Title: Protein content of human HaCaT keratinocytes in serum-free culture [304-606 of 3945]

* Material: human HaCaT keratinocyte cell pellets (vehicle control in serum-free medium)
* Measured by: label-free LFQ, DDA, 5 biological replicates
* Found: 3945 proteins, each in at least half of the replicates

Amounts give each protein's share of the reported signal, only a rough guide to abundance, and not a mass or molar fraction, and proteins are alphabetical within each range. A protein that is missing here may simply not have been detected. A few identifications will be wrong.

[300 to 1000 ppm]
* ACAT1 (Acetyl-CoA acetyltransferase, mitochondrial)
* ACSL3 (Fatty acid CoA ligase Acsl3)
* ACTR3 (Actin-related protein 3)
* AK2 (Adenylate kinase 2, mitochondrial)
* AKR1A1 (Aldo-keto reductase family 1 member A1)
* AKR1C1 (Aldo-keto reductase family 1 member C1)
* ALDH1A3 (Retinaldehyde dehydrogenase 3)
* ALYREF (THO complex subunit 4)
* ANP32B (Acidic leucine-rich nuclear phosphoprotein 32 family member B)
* APEX1 (DNA repair nuclease/redox regulator APEX1)
* ATIC (Bifunctional purine biosynthesis protein ATIC)
* ATP1B3 (Sodium/potassium-transporting ATPase subunit beta-3)
* ATP2A2 (Sarcoplasmic/endoplasmic reticulum calcium ATPase 2)
* ATP5PO (ATP synthase peripheral stalk subunit OSCP, mitochondrial)
* B2M (Beta-2-microglobulin)
* BANF1 (Barrier-to-autointegration factor)
* CAPN1 (Calpain-1 catalytic subunit)
* CAPZA1 (F-actin-capping protein subunit alpha-1)
* CAPZB (F-actin-capping protein subunit beta)
* CAT (Catalase)
* CAV1 (Caveolin-1)
* CAVIN3 (Caveolae-associated protein 3)
* CBR1 (Carbonyl reductase [NADPH] 1)
* CBR3 (Carbonyl reductase [NADPH] 3)
* CDC42 (Cell division control protein 42 homolog)
* CKAP4 (Cytoskeleton-associated protein 4)
* COPA (Coatomer subunit alpha)
* COX5A (Cytochrome c oxidase subunit 5A, mitochondrial)
* COX5B (Cytochrome c oxidase subunit 5B, mitochondrial)
* CPNE3 (Copine-3)
* CRABP2 (Cellular retinoic acid-binding protein 2)
* CRIP1 (Cysteine-rich protein 1)
* CS (Citrate synthase, mitochondrial)
* CSE1L (Exportin-2)
* CYCS (Cytochrome c)
* DARS1 (Aspartate--tRNA ligase, cytoplasmic)
* DDT/DDTL (D-dopachrome decarboxylase)
* DDX1 (ATP-dependent RNA helicase DDX1)
* DECR1 (2,4-dienoyl-CoA reductase [(3E)-enoyl-CoA-producing], mitochondrial)
* DEK (Protein DEK)
* DLD (Dihydrolipoyl dehydrogenase, mitochondrial)
* DSG3 (Desmoglein-3)
* DSTN (Destrin)
* DYNLL1 (Dynein light chain 1, cytoplasmic)
* ECHS1 (Enoyl-CoA hydratase, mitochondrial)
* EEF1B2 (Elongation factor 1-beta)
* EGFR (Epidermal growth factor receptor)
* EHD1 (EH domain-containing protein 1)
* EHD2 (EH domain-containing protein 2)
* EIF2S2 (Eukaryotic translation initiation factor 2 subunit 2)
* EIF6 (Eukaryotic translation initiation factor 6)
* EPB41L1 (Band 4.1-like protein 1)
* EXOSC1 (Exosome complex component CSL4)
* FAM83H (Protein FAM83H)
* FBL (rRNA 2'-O-methyltransferase fibrillarin)
* FEN1 (Flap endonuclease 1)
* FKBP4 (Peptidyl-prolyl cis-trans isomerase FKBP4)
* G3BP1 (Ras GTPase-activating protein-binding protein 1)
* G6PD (Glucose-6-phosphate 1-dehydrogenase)
* GANAB (Neutral alpha-glucosidase AB)
* GART (Trifunctional purine biosynthetic protein adenosine-3)
* GMPS (GMP synthase [glutamine-hydrolyzing])
* GNB1 (Guanine nucleotide-binding protein G(I)/G(S)/G(T) subunit beta-1)
* GNB2 (Guanine nucleotide-binding protein G(I)/G(S)/G(T) subunit beta-2)
* GOT1 (Aspartate aminotransferase, cytoplasmic)
* GSTK1 (Glutathione S-transferase kappa 1)
* GSTO1 (Glutathione S-transferase omega-1)
* H1-10 (Histone H1.10)
* H1-2 (Histone H1.2)
* H2AC6 (Histone H2A type 1-C)
* H3-7 (Histone H3-7)
* HLA-E (HLA class I histocompatibility antigen, alpha chain E)
* HMGB2 (High mobility group protein B2)
* HNRNPDL (Heterogeneous nuclear ribonucleoprotein D-like)
* HNRNPF (Heterogeneous nuclear ribonucleoprotein F)
* HNRNPL (Heterogeneous nuclear ribonucleoprotein L)
* HNRNPR (Heterogeneous nuclear ribonucleoprotein R)
* HSD17B10 (3-hydroxyacyl-CoA dehydrogenase type-2)
* HSPA6 (Heat shock 70 kDa protein 6)
* HUWE1 (E3 ubiquitin-protein ligase HUWE1)
* HYOU1 (Hypoxia up-regulated protein 1)
* IFI16 (Gamma-interferon-inducible protein 16)
* IMPDH2 (Inosine-5'-monophosphate dehydrogenase 2)
* KARS1 (Lysine--tRNA ligase)
* KPNB1 (Importin subunit beta-1)
* LAD1 (Ladinin-1)
* LGALS1 (Galectin-1)
* LGALS3 (Galectin-3)
* LRRC59 (Leucine-rich repeat-containing protein 59)
* LTA4H (Leukotriene A-4 hydrolase)
* MARCKS (Myristoylated alanine-rich C-kinase substrate)
* MATR3 (Matrin-3)
* MED12 (Mediator of RNA polymerase II transcription subunit 12)
* MUC16 (Mucin-16)
* MYO1B (Unconventional myosin-Ib)
* MYO1C (Unconventional myosin-Ic)
* NANS (N-acetylneuraminate-9-phosphate synthase)
* NAP1L1 (Nucleosome assembly protein 1-like 1)
* NASP (Nuclear autoantigenic sperm protein)
* NHERF1 (Na(+)/H(+) exchange regulatory cofactor NHE-RF1)
* NIBAN2 (Protein Niban 2)
* NME1 (Nucleoside diphosphate kinase A)
* NPEPPS (Puromycin-sensitive aminopeptidase)
* NUTF2 (Nuclear transport factor 2)
* PACSIN3 (Protein kinase C and casein kinase substrate in neurons protein 3)
* PCMT1 (Protein-L-isoaspartate(D-aspartate) O-methyltransferase)
* PCNA (Proliferating cell nuclear antigen)
* PDCD6IP (Programmed cell death 6-interacting protein)
* PDIA6 (Protein disulfide-isomerase A6)
* PEBP1 (Phosphatidylethanolamine-binding protein 1)
* PFKP (ATP-dependent 6-phosphofructokinase, platelet type)
* PHB2 (Prohibitin-2)
* PLIN3 (Perilipin-3)
* PPP1CA (Serine/threonine-protein phosphatase PP1-alpha catalytic subunit)
* PRDX3 (Thioredoxin-dependent peroxide reductase, mitochondrial)
* PRKCSH (Glucosidase 2 subunit beta)
* PRPF19 (Pre-mRNA-processing factor 19)
* PSAP (Prosaposin)
* PSMA1 (Proteasome subunit alpha type-1)
* PSMA4 (Proteasome subunit alpha type-4)
* PSMA6 (Proteasome subunit alpha type-6)
* PSMA7 (Proteasome subunit alpha type-7)
* PSMC3 (26S proteasome regulatory subunit 6A)
* PSMD11 (26S proteasome non-ATPase regulatory subunit 11)
* PTGES3 (Prostaglandin E synthase 3)
* RAC1/RAC3/RAC2 (Ras-related C3 botulinum toxin substrate 1)
* RANBP1 (Ran-specific GTPase-activating protein)
* RARS1 (Arginine--tRNA ligase, cytoplasmic)
* RBMX (RNA-binding motif protein, X chromosome)
* RCC2 (Protein RCC2)
* RHOA (Transforming protein RhoA)
* RPL11 (Large ribosomal subunit protein uL5)
* RPL13A (Large ribosomal subunit protein uL13)
* RPL15 (Large ribosomal subunit protein eL15)
* RPL18A (Large ribosomal subunit protein eL20)
* RPL22 (Large ribosomal subunit protein eL22)
* RPL23A (Large ribosomal subunit protein uL23)
* RPL28 (Large ribosomal subunit protein eL28)
* RPL30 (Large ribosomal subunit protein eL30)
* RPL35 (Large ribosomal subunit protein uL29)
* RPN1 (Dolichyl-diphosphooligosaccharide--protein glycosyltransferase subunit 1)
* RPS13 (Small ribosomal subunit protein uS15)
* RPS14 (Small ribosomal subunit protein uS11)
* RPS25 (Small ribosomal subunit protein eS25)
* RRBP1 (Ribosome-binding protein 1)
* RSL1D1 (Ribosomal L1 domain-containing protein 1)
* RUVBL1 (RuvB-like 1)
* RUVBL2 (RuvB-like 2)
* SEPTIN2 (Septin-2)
* SEPTIN7 (Septin-7)
* SERBP1 (SERPINE1 mRNA-binding protein 1)
* SF3B1 (Splicing factor 3B subunit 1)
* SF3B2 (Splicing factor 3B subunit 2)
* SHMT2 (Serine hydroxymethyltransferase, mitochondrial)
* SLC25A3 (Solute carrier family 25 member 3)
* SND1 (Staphylococcal nuclease domain-containing protein 1)
* SNRPD2 (Small nuclear ribonucleoprotein Sm D2)
* SNRPN/SNRPB (Small nuclear ribonucleoprotein-associated protein N)
* SQOR (Sulfide:quinone oxidoreductase, mitochondrial)
* SRP14 (Signal recognition particle 14 kDa protein)
* SRSF1 (Serine/arginine-rich splicing factor 1)
* SRSF7 (Serine/arginine-rich splicing factor 7)
* SSB (Lupus La protein)
* ST13/ST13P4 (Hsc70-interacting protein)
* SUPT16H (FACT complex subunit SPT16)
* THRAP3 (Thyroid hormone receptor-associated protein 3)
* TLN1 (Talin-1)
* TMOD3 (Tropomodulin-3)
* TMPO (Lamina-associated polypeptide 2, isoform alpha)
* TMSB10 (Thymosin beta-10)
* TNKS1BP1 (182 kDa tankyrase-1-binding protein)
* TPT1 (Translationally-controlled tumor protein)
* TUBA4A (Tubulin alpha-4A chain)
* TUBB8 (Tubulin beta-8 chain)
* TXNDC17 (Thioredoxin domain-containing protein 17)
* U2AF2 (Splicing factor U2AF 65 kDa subunit)
* UBE2I (SUMO-conjugating enzyme UBC9)
* UCHL3 (Ubiquitin carboxyl-terminal hydrolase isozyme L3)
* UQCRC1 (Cytochrome b-c1 complex subunit 1, mitochondrial)
* WARS1 (Tryptophan--tRNA ligase, cytoplasmic)
* YWHAG (14-3-3 protein gamma)
* YWHAH (14-3-3 protein eta)

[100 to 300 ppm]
* A0A1W2PNV4 (Actin-related protein 2/3 complex subunit 1A)
* AARS1 (Alanine--tRNA ligase, cytoplasmic)
* ACAT2 (Acetyl-CoA acetyltransferase, cytosolic)
* AIFM1 (Apoptosis-inducing factor 1, mitochondrial)
* AK1 (Adenylate kinase isoenzyme 1)
* AKR1C2 (Aldo-keto reductase family 1 member C2)
* ALDH1A1 (Aldehyde dehydrogenase 1A1)
* ALDH3A1 (Aldehyde dehydrogenase, dimeric NADP-preferring)
* ANXA3 (Annexin A3)
* ARCN1 (Coatomer subunit delta)
* ATAD3A (ATPase family AAA domain-containing protein 3A)
* ATP2B4 (Plasma membrane calcium-transporting ATPase 4)
* ATP5PD (ATP synthase peripheral stalk subunit d, mitochondrial)
* ATP5PF (ATP synthase peripheral stalk subunit F6, mitochondrial)
* ATP6V1A (V-type proton ATPase catalytic subunit A)
* BCAP31 (B-cell receptor-associated protein 31)
* BCLAF1 (Bcl-2-associated transcription factor 1)
* BLVRB (Flavin reductase (NADPH))
* CACYBP (Calcyclin-binding protein)
* CAND1 (Cullin-associated NEDD8-dissociated protein 1)
* CCAR2 (Cell cycle and apoptosis regulator protein 2)
* CDH1 (Cadherin-1)
* CKB (Creatine kinase B-type)
* CNDP2 (Cytosolic non-specific dipeptidase)
* COPB2 (Coatomer subunit beta')
* CORO1B (Coronin-1B)
* CORO1C (Coronin-1C)
* COX4I1 (Cytochrome c oxidase subunit 4 isoform 1, mitochondrial)
* DBNL (Drebrin-like protein)
* DDX3X/DDX3Y (ATP-dependent RNA helicase DDX3X)
* DIAPH1 (Protein diaphanous homolog 1)
* EFTUD2 (116 kDa U5 small nuclear ribonucleoprotein component)
* EIF3B (Eukaryotic translation initiation factor 3 subunit B)
* EIF3C/EIF3CL (Eukaryotic translation initiation factor 3 subunit C)
* ESD (S-formylglutathione hydrolase)
* FDXR (NADPH:adrenodoxin oxidoreductase, mitochondrial)
* FKBP1A (Peptidyl-prolyl cis-trans isomerase FKBP1A)
* FUBP3 (Far upstream element-binding protein 3)
* GARS1 (Glycine--tRNA ligase)
* GLOD4 (Glyoxalase domain-containing protein 4)
* GPD2 (Glycerol-3-phosphate dehydrogenase, mitochondrial)
* GSR (Glutathione reductase, mitochondrial)
* H2AC21 (Histone H2A type 2-B)
* H2AZ2/H2AZ1 (Histone H2A.V)
* HINT1 (Adenosine 5'-monophosphoramidase HINT1)
* HK1 (Hexokinase-1)
* HNRNPAB (Heterogeneous nuclear ribonucleoprotein A/B)
* HSD17B4 (Peroxisomal multifunctional enzyme type 2)
* IARS1 (Isoleucine--tRNA ligase, cytoplasmic)
* IDH3B (Isocitrate dehydrogenase [NAD] subunit beta, mitochondrial)
* IGF2BP3 (Insulin-like growth factor 2 mRNA-binding protein 3)
* IRF6 (Interferon regulatory factor 6)
* ITPA (Inosine triphosphate pyrophosphatase)
* KHDRBS1 (KH domain-containing, RNA-binding, signal transduction-associated protein 1)
* KIF5B (Kinesin-1 heavy chain)
* LDHB (L-lactate dehydrogenase B chain)
* LUC7L2 (Putative RNA-binding protein Luc7-like 2)
* MAP4 (Microtubule-associated protein 4)
* MAPRE1 (Microtubule-associated protein RP/EB family member 1)
* MCM7 (DNA replication licensing factor MCM7)
* MYO6 (Unconventional myosin-VI)
* NAP1L4 (Nucleosome assembly protein 1-like 4)
* NDRG1 (Protein NDRG1)
* NDUFS1 (NADH-ubiquinone oxidoreductase 75 kDa subunit, mitochondrial)
* NOP56 (Nucleolar protein 56)
* NQO1 (NAD(P)H dehydrogenase [quinone] 1)
* NSFL1C (NSFL1 cofactor p47)
* OGDH (2-oxoglutarate dehydrogenase complex component E1)
* OTUB1 (Ubiquitin thioesterase OTUB1)
* PDCD4 (Programmed cell death protein 4)
* PDHB (Pyruvate dehydrogenase E1 component subunit beta, mitochondrial)
* PML (Protein PML)
* PNP (Purine nucleoside phosphorylase)
* PRPF8 (Pre-mRNA-processing-splicing factor 8)
* PSMA5 (Proteasome subunit alpha type-5)
* PSMB1 (Proteasome subunit beta type-1)
* PSMC5 (26S proteasome regulatory subunit 8)
* RAD50 (DNA repair protein RAD50)
* RALY (RNA-binding protein Raly)
* RANBP2 (E3 SUMO-protein ligase RanBP2)
* RANGAP1 (Ran GTPase-activating protein 1)
* RPL21 (Large ribosomal subunit protein eL21)
* RPL24 (Large ribosomal subunit protein eL24)
* RPL27 (Large ribosomal subunit protein eL27)
* RPL34 (Large ribosomal subunit protein eL34)
* RPL35A (Large ribosomal subunit protein eL33)
* RPL36 (Large ribosomal subunit protein eL36)
* RPS24 (Small ribosomal subunit protein eS24)
* RPS27 (Small ribosomal subunit protein eS27)
* RPS28 (Small ribosomal subunit protein eS28)
* SAFB (Scaffold attachment factor B1)
* SARG (Specifically androgen-regulated gene protein)
* SERPINB1 (Leukocyte elastase inhibitor)
* SLC25A24 (Mitochondrial adenyl nucleotide antiporter SLC25A24)
* SLK (STE20-like serine/threonine-protein kinase)
* SMC1A (Structural maintenance of chromosomes protein 1A)
* SNRNP70 (U1 small nuclear ribonucleoprotein 70 kDa)
* SNRPD3 (Small nuclear ribonucleoprotein Sm D3)
* SNU13 (NHP2-like protein 1)
* SORD (Sorbitol dehydrogenase)
* SRI (Sorcin)
* SRSF2 (Serine/arginine-rich splicing factor 2)
* SUB1 (Activated RNA polymerase II transcriptional coactivator p15)
* SUCLG1 (Succinate--CoA ligase [ADP/GDP-forming] subunit alpha, mitochondrial)
* SYNE2 (Nesprin-2)
* TAF15 (TATA-binding protein-associated factor 2N)
* TARDBP (TAR DNA-binding protein 43)
* TARS1 (Threonine--tRNA ligase 1, cytoplasmic)
* TCOF1 (Treacle protein)
* TES (Testin)
* TJP2 (Tight junction protein 2)
* TOMM70 (Mitochondrial import receptor subunit TOM70)
* TPD52L2 (Tumor protein D54)
* TTLL12 (Tubulin--tyrosine ligase-like protein 12)
* TXNL1 (Thioredoxin-like protein 1)
* UBE2L3/UBE2L5 (Ubiquitin-conjugating enzyme E2 L3)
* VASP (Vasodilator-stimulated phosphoprotein)
* VIRMA (Protein virilizer homolog)
* WDR1 (WD repeat-containing protein 1)
* XPO1 (Exportin-1)
* YBX1 (Y-box-binding protein 1)